# At2g25910 3'-5' exonuclease domain-containing protein / K homology domain-containing protein / KH domain-containing protein in Arabidopsis thaliana [AT2G25910]

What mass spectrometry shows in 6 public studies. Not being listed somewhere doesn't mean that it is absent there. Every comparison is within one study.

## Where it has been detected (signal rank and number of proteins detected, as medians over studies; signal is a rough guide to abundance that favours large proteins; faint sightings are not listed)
• root [no. 1700 of 6600 (3 studies, 1400 to 2400)]
• seed [no. 2500 of 7800 (1 study)]

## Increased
• whole Arabidopsis thaliana plants; var1-1 mutant vs wild type, under cold stress at 12 °C: 2.1-fold (n=3)
• Arabidopsis thaliana Col-0 plants; carbon starvation vs control with carbon: quantified only in carbon starvation (n=4)
• Arabidopsis thaliana Col-0 plants; nitrogen starvation vs control with nitrogen: 1.6-fold (n=4)